== Homo sapiens STON1 Stonin-1 ==

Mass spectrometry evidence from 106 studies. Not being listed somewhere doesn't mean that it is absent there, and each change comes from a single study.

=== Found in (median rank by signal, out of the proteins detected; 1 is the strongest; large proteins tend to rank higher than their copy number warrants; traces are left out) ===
• anterior lens capsule  no. 1100 of 5500 (1 study)
• articular chondrocytes  no. 1700 of 7200 (1 study)
• valve interstitial cells  no. 2200 of 7600 (1 study)
• iPSC-derived retinal pigment epithelium  no. 2500 of 7600 (1 study)
• adipocytes  no. 1700 of 3000 (1 study)
• brain organoids (Homo sapiens with Oropouche virus)  no. 2300 of 5200 (1 study)
• aortic smooth muscle cells  no. 2300 of 5300 (1 study)
• lentoid bodies  no. 3100 of 8700 (1 study)
• ovarian tumor  no. 3100 of 8900 (1 study)
• differentiated neurons  no. 1900 of 3200 (1 study)
• occipital artery  no. 2200 of 4200 (1 study)
• platelets  no. 2100 of 3300 (2 studies, 2000 to 2100)
• brainstem  no. 2300 of 4000 (1 study)
• neuroepithelial stem cells  no. 2100 of 3200 (1 study)
• MEL202 R625G-DEG cells  no. 3300 of 7900 (1 study)
• HFFF-TERT fibroblasts (Homo sapiens with human cytomegalovirus)  no. 2900 of 5800 (1 study)
• AML cells  no. 3000 of 5700 (1 study)
• pancreatic tumor  no. 3500 of 7600 (1 study)
• sperm  no. 3400 of 6800 (2 studies, 2500 to 4300)
• dermal fibroblasts  no. 2900 of 5000 (3 studies, 1600 to 3800)
• 2-cell embryo  no. 3400 of 6100 (1 study)
• embryoid bodies  no. 3000 of 4700 (1 study)
• cerebral organoids  no. 3800 of 7700 (2 studies, 3700 to 4000)
• temporal artery  no. 2900 of 4200 (1 study)
• HaCaT cells (Homo sapiens with Human alphaherpesvirus 1)  no. 3800 of 6600 (1 study)
• mesangial cells  no. 3800 of 6800 (1 study)
• Ewing sarcoma cells  no. 4000 of 7300 (1 study)
• foreskin fibroblasts  no. 4400 of 9000 (1 study)
• fibroblasts  no. 3600 of 6000 (2 studies, 2700 to 4600)
• neural stem cells  no. 4300 of 8400 (2 studies, 3500 to 5100)
• iPSC-derived neuronal cells  no. 4100 of 7600 (1 study)
• brain endothelial cells  no. 4400 of 8500 (1 study)
• kidney  no. 3900 of 6400 (1 study)
• OCI-AML5 cells  no. 3700 of 5900 (1 study)
• LGG275 astrocytoma cells  no. 3500 of 5300 (1 study)
• HUVEC  no. 4600 of 8900 (2 studies, 3700 to 5500)
• MD55A3 cells  no. 4300 of 7700 (1 study)
• choroid plexus organoids  no. 3900 of 6300 (1 study)
• HFFF-TERT fibroblasts (Homo sapiens with Human betaherpesvirus 5)  no. 4100 of 7000 (2 studies, 3200 to 5100)
• D283 Med cells  no. 4900 of 9600 (1 study)
• germinal vesicle oocytes  no. 3900 of 6000 (1 study)
• DAOY cells  no. 4200 of 7000 (1 study)
• iPSC-derived cardiomyocytes  no. 4700 of 8800 (2 studies, 3500 to 6000)
• cholangiocytes  no. 4400 of 7500 (1 study)
• HaCaT cells  no. 4600 of 8400 (3 studies, 4200 to 5300)
• iPSC-derived midbrain progenitor cells  no. 4100 of 6700 (1 study)
• HFFF2 cells  no. 4100 of 6700 (1 study)
• retinal pigment epithelium  no. 4300 of 7100 (1 study)
• midbrain organoids  no. 4100 of 6300 (1 study)
• aortic endothelial cells  no. 4900 of 8600 (1 study)
• cardiac organoids  no. 4300 of 6600 (1 study)
• placenta barrier model  no. 4400 of 7000 (1 study)
• induced pluripotent stem cells  no. 4700 of 8000 (3 studies, 3200 to 5600)
• liver endothelial cells  no. 4900 of 8400 (1 study)
• fibroblasts (Homo sapiens with Murine respirovirus)  no. 4600 of 7300 (1 study)
• EOL-1 cells  no. 4100 of 5900 (1 study)
• thoracic aorta  no. 4400 of 6800 (1 study)
• embryonic stem cells  no. 5300 of 9300 (2 studies, 4400 to 6300)
• blood outgrowth endothelial cells  no. 5100 of 8300 (1 study)
• VCaP cells  no. 4700 of 7100 (1 study)
• kidney endothelial cells  no. 5300 of 8500 (1 study)
• glioblastoma cells  no. 5400 of 8700 (2 studies, 4400 to 6400)
• lung endothelial cells  no. 5400 of 8500 (1 study)
• SEM cells  no. 5300 of 8100 (1 study)
• head and neck squamous cell carcinoma tumor  no. 5700 of 9200 (1 study)
• IMR-90 cells  no. 5500 of 8800 (1 study)
• HEK293T cells  no. 5600 of 8900 (2 studies, 4400 to 6700)
• neural progenitor cells  no. 5100 of 7500 (2 studies, 5000 to 5300)
• SH-SY5Y cells  no. 5800 of 9400 (3 studies, 5600 to 6500)
• HAP1 cells  no. 5800 of 9000 (2 studies)
• colorectal tumor  no. 6100 of 10000 (1 study)
• lymphoma cell lines  no. 6000 of 9100 (1 study)
• cardiac endothelial cells  no. 5700 of 8400 (1 study)
• LNCaP cells  no. 6100 of 8800 (1 study)

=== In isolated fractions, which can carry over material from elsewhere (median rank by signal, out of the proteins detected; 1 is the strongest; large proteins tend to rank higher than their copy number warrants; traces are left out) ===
• MDA-MB-231 cells, mitochondria  no. 190 of 2100 (1 study)
• LAPC-4 cells, extracellular vesicles  no. 1600 of 5600 (1 study)
• engineered vascular tissue, ECM-enriched extract (guanidine)  no. 2100 of 7800 (1 study)

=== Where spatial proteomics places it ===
• cytosol  HEK293 cells

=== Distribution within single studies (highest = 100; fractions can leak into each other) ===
• HCC1599 cells 100, HCC2157 cells 78, SUM185PE cells 61, BT-549 cells 45, down to MDA-MB-453 cells 29
• embryoid bodies 100, foreskin fibroblasts 50, embryonic stem cells 47
• embryoid bodies 100, foreskin fibroblasts 57, embryonic stem cells 50
• NALM-16 cells 100, MHH-CALL-2 cells 71, 697 cells 66, TMD5 cells 60, down to MHH-CALL-4 cells 6
• fractions of neural stem cells: cytosol 100, whole 68, nucleus 41
• MDA-MB-231 cells mitochondria 100, MCF-12F cells mitochondria 2, T47D cells mitochondria 1

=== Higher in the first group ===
• human 1BR3-hTERT immortalized fibroblasts; 6 Gy irradiation (48 h) vs untreated, in PBRM1 knockout cells: 1.4× (n=2)
• human A431 epidermoid carcinoma cells; gefitinib (48 h) vs untreated, both with BCL6 siRNA: 1.4× (n=3)
• human ASC/TERT1 adipose-derived mesenchymal stem cells carrying an empty vector; osteogenic induction for 14 days vs growth medium (day 0), mock control cells: 2.1× (n=3)
• human ASC/TERT1 adipose-derived mesenchymal stem cells carrying a control shRNA vector; osteogenic induction for 14 days vs growth medium (day 0), control shRNA cells: 1.7× (n=3)
• cultured human cells (FamC set); Torin plus ATR inhibitor vs Torin alone: 1.3× (n=4)
• human neocortex-derived neuroepithelial stem cell cultures; 30 days of differentiation vs undifferentiated stem cells: 1.6× (n=3)
• human neocortex-derived neuroepithelial stem cell cultures; 60 days of differentiation vs undifferentiated stem cells: 1.6× (n=3)
• human neocortex-derived neuroepithelial stem cell cultures; 90 days of differentiation vs undifferentiated stem cells: 1.9× (n=3)
• human neocortex-derived neuroepithelial stem cell cultures; 120 days of differentiation vs undifferentiated stem cells: 1.9× (n=2)
• adipocytes differentiated in culture from stromal vascular fraction cells of human subcutaneous adipose tissue; rosiglitazone vs solvent control: 5.7× (n=7)
• embryoid bodies differentiated from human H9 embryonic stem cells vs human H9 embryonic stem cells; embryoid body differentiation vs undifferentiated stem cells: 2.1× (n=3)
• embryoid bodies differentiated from human HS980 embryonic stem cells vs human HS980 embryonic stem cells; embryoid body differentiation vs undifferentiated stem cells: 2× (n=3)
• laser-microdissected epithelial cells from human fallopian tube lesions and high-grade serous carcinoma; invasive carcinoma vs FOXJ1-negative epithelium: 1.7× (n=6)
• H9 human embryonic stem cells differentiating into induced neurons by NGN2 induction; day 2 vs day 0 of neuronal differentiation: 1.5× (n=2)
• H9 human embryonic stem cells differentiating into induced neurons by NGN2 induction; day 4 vs day 0 of neuronal differentiation: 1.5× (n=2)
• H9 human embryonic stem cells differentiating into induced neurons by NGN2 induction; day 6 vs day 0 of neuronal differentiation: 1.4× (n=2)
• human PANC-1 pancreatic cancer cells; RMC-7977 (168 h) vs DMSO: quantified only in RASi 168 h (n=3)
• human ReNcell neural stem cells differentiated into neurons; day 3 vs day 0 of neuronal induction, 2D culture: 2.1× (n=2)
• human ReNcell neural stem cells differentiated into neurons; day 8 vs day 0 of neuronal induction, 2D culture: 1.6× (n=2)
• in vitro differentiated human SGBS adipocytes; rosiglitazone vs DMSO (4 days): 2.9× (n=4)
• in vitro differentiated human SGBS adipocytes; 10 µM TBBPS vs DMSO (4 days): 2.5× (n=4)
• in vitro differentiated human SGBS adipocytes; rosiglitazone vs DMSO (8 days): 4.4× (n=3)
• in vitro differentiated human SGBS adipocytes; 10 µM TBBPS vs DMSO (8 days): 3.6× (n=4)
• in vitro differentiated human SGBS adipocytes; 10 µM TCBPS vs DMSO (8 days): 2.7× (n=4)
• human SH-SY5Y neuroblastoma cells; differentiated vs undifferentiated, wild type: 2.1× (n=3)
• human SH-SY5Y neuroblastoma cells; differentiation for 10 days vs undifferentiated, wild type: 2.4× (n=3)
• human pluripotent stem cells differentiating into cerebral organoids; 4 days vs 0 min of differentiation: 1.6× (n=4)
• human pluripotent stem cells differentiating into cerebral organoids; 8 days vs 0 min of differentiation: 1.6× (n=4)
• human naive pluripotent stem cells differentiated in 2D culture toward trophectoderm; 2% DMSO vs N2B27 medium without DMSO: 3.3×

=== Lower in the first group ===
• brain organoids derived from human induced pluripotent stem cells; prototypic OROV BeAn infection vs mock: 1.6× (n=3)
• brain organoids derived from human induced pluripotent stem cells; novel reassortant OROV infection vs mock: 1.7× (n=3)
• 10-week cortical organoids differentiated from human induced pluripotent stem cells vs human induced pluripotent stem cells (UCLiOO017-A-1 line); cortical organoids (IDMA medium) vs undifferentiated iPSCs: quantified only in iPSC (n=3)
• human neural stem cells differentiated in culture for 14 days vs human neural stem cells in culture; 14 days of differentiation (PBS) vs undifferentiated: 2.1× (n=3)
• human HEK293 cells; FLAG-UPF3A overexpression vs wild type: quantified only in wild type (n=4)
• human HEK293 cells; BI03058451 (1 µM, 24 h) vs DMSO: 1.5× (n=3)
• human HEK293 cells; cycloheximide (100 µg/ml, 24 h) vs DMSO: 1.5× (n=3)
• human HEK293 cells; CC-885 (1 µM, 24 h) vs DMSO: 1.4× (n=3)
• human HEK293T cells; MG132 vs DMSO in complete medium: 1.7× (n=4)
• human hiPSC-derived Ngn2-induced neurons vs human hiPSCs; Ngn2-induced neurons (18 days) vs hiPSCs: 5.6× (n=2)
• H9 human embryonic stem cells differentiating into induced neurons by NGN2 induction; day 12 vs day 0 of neuronal differentiation: 1.4× (n=2)
• human induced pluripotent stem cells 201B7 vs human dermal fibroblasts HDF1388 in culture; iPSC 201B7 vs parental dermal fibroblasts: 5.8× (n=3)
• small extracellular vesicles from the supernatant of human iPSC-derived astrocytes; JC polyomavirus infection (day 21) vs mock infection: 2× (n=4)
• small extracellular vesicles from the supernatant of human iPSC-derived astrocytes; JC polyomavirus infection (day 28) vs mock infection: 3.7× (n=4)
• human KOLF2.1J iPSCs differentiated into neurons in culture; day 7 of neuronal differentiation vs undifferentiated iPSCs: 7.2× (n=5)
• human KOLF2.1J iPSCs differentiated into neurons in culture; day 14 of neuronal differentiation vs undifferentiated iPSCs: 2× (n=5)
• human KOLF2.1J iPSCs differentiated into neurons in culture; day 21 of neuronal differentiation vs undifferentiated iPSCs: quantified only in day 0 (n=5)
• human JMSU1 bladder cancer cells; erdafitinib-resistant vs parental: 1.7× (n=3)
• human PC3 prostate cancer cells vs human RWPE-1 benign prostate epithelial cells; PC3 prostate cancer cells vs benign RWPE-1 cells, both in MEM: quantified only in RWPE-1 MEM (n=3)
• human ReNcell neural stem cells differentiated into neurons; day 8 vs day 0 of neuronal induction, 3D culture: 1.5× (n=2)
• human ReNcell neural stem cells differentiated into neurons; day 18 vs day 0 of neuronal induction, 3D culture: 2× (n=2)
• in vitro differentiated human SGBS adipocytes; 10 µM TBBPA vs DMSO (8 days): 2.8× (n=4)
• in vitro differentiated human SGBS adipocytes; 10 µM TCBPA vs DMSO (8 days): 2× (n=4)
• intact dorsal forebrain-enriched telencephalic organoids grown from human H9 embryonic stem cells; day 90 vs day 60: 1.4× (n=3)
• human U251 glioblastoma cells under continuous temozolomide treatment; temozolomide for 6 days vs untreated: 1.8× (n=5)
• human U251 glioblastoma cells under continuous temozolomide treatment; temozolomide for 21 days vs untreated: 3.2× (n=5)

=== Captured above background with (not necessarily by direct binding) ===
• streptavidin pull-downs of biotinylated proteins from human HEK293 DPP9 knockout Flp-In T-REx cells; HA-miniTurboID-DPP9 S730A pull-down vs cells without bait, both with thapsigargin: 8.4× (n=2)
• anti-GFP pull-downs from human HEK293T cells transiently expressing GFP-fusion proteins; GFP-TRIB3 pull-down vs GFP alone: 6.7× (n=3)
• anti-GFP pull-downs from human HEK293T cells transiently expressing GFP-fusion proteins; GFP-TRIB3 C-terminal deletion pull-down vs GFP alone: 8.1× (n=3)

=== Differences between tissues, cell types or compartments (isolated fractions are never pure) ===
• Homo sapiens; blood outgrowth endothelial cells vs umbilical vein endothelial cells, both untreated: 2.1× lower (n=3)
• human neural stem cells; nucleus vs whole cell input: 1.7× lower (n=4)
• human neural stem cells; nucleus vs cytosol: 2.4× lower (n=4)

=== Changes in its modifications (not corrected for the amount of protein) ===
• S79 phosphorylation (Q9Y6Q2): differentiated human SGBS adipocytes at day 12; 2 µM rosiglitazone vs solvent control: quantified only in rosiglitazone (n=4)